== VIT_03s0038g02830 (Importin N-terminal domain-containing protein), Vitis vinifera ==

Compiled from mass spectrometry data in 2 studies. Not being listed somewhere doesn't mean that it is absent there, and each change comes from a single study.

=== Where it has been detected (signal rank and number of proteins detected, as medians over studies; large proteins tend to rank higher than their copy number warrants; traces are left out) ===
leaf (Vitis vinifera with Grapevine red blotch virus) — no. 1700 of 3000 (1 study)

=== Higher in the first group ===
veraison vs pre-veraison [berry mesocarp of Niagara Rosada grapevine]: 3.8x (n=3)
post-veraison vs pre-veraison [berry mesocarp of Niagara Rosada grapevine]: 4.4x (n=3)